## Calcium-dependent lipid-binding protein (CLB) in Arabidopsis thaliana

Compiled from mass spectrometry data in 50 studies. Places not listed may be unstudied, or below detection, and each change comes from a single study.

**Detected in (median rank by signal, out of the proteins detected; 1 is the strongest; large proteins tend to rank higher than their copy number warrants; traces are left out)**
• seed: no. 800 of 7800 (1 study)
• root: no. 830 of 5700 (6 studies, 450 to 1800)
• leaf trichomes: no. 370 of 940 (1 study)
• leaf epidermis (Arabidopsis thaliana with Fusarium graminearum): no. 760 of 3600 (1 study)
• leaf epidermis: no. 880 of 3700 (1 study)
• leaf: no. 960 of 2600 (9 studies, middle half 750 to 1700)
• rosette: no. 1400 of 4600 (2 studies)
• seedling: no. 1300 of 4300 (15 studies, middle half 1100 to 1700)
• shoot: no. 1400 of 4400 (5 studies, 540 to 2000)
• mature pollen: no. 1400 of 3700 (1 study)
• cell suspension culture: no. 1700 of 4800 (1 study)
• whole plant: no. 1800 of 4600 (5 studies, 830 to 3000)
• cultured cells: no. 1700 of 3500 (3 studies, 1500 to 2700)
• dry seed: no. 1600 of 2800 (1 study)
• seedling (Arabidopsis thaliana with Actinacidiphila bryophytorum): no. 1600 of 2400 (1 study)
• seedling (Arabidopsis thaliana with Actinacidiphila cocklensis): no. 1600 of 2400 (1 study)

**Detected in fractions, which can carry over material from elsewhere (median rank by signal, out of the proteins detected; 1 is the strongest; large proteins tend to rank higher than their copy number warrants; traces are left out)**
• seed, monosomes: no. 440 of 6300 (1 study)
• seed, polysomes: no. 800 of 5300 (1 study)
• cultured cells, clathrin-coated vesicles: no. 740 of 3400 (1 study)

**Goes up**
• seeds of Arabidopsis thaliana accession Cvi-0 vs seeds of Arabidopsis thaliana accession Col-0; Cvi-0 vs Col-0, imbibed seeds, monosomal fraction: 2.8× (n=3)

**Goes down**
• seeds of Arabidopsis thaliana accession Cvi-0; imbibed (48 h) vs after-ripened seeds, monosomal fraction: 1.9× (n=3)
• whole seedlings of Arabidopsis thaliana Col-0 grown 3 days in the dark; 96 h white light vs 0 h (etiolated): 1.5× (n=3)
• seedlings of Arabidopsis thaliana Col-0; 150 mM NaCl for 2 days vs untreated, in Col-0: 1.6× (n=3)

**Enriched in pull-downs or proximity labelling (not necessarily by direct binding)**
• GFP-trap pull-downs from rosette leaves of Arabidopsis thaliana 6 h after Pf0-1 avrRps4 infiltration; SAG101-YFP pull-down vs YFP alone: 3.1× (n=4)
• transgenic Arabidopsis thaliana seedlings expressing TurboID fusions, grown 16 days on 14N or 15N medium; BIN2-YFP-TurboID vs YFP-YFP-TurboID proximity labeling: 4.6× (n=2)
• streptavidin pull-downs of biotinylated proteins from 4-day-old Arabidopsis thaliana seedlings; PNET1-TurboID pull-down vs wild type: quantified only in PNET1-TurboID (n=2)
• streptavidin pull-downs from biotin-treated rhm1-1 mutant seedlings expressing TurboID-YFP-LTI6b vs streptavidin pull-downs from biotin-treated rhm1-1 mutant seedlings without TurboID construct; TurboID-YFP-LTI6b pull-down vs untagged rhm1-1 background: 7.6× (n=3)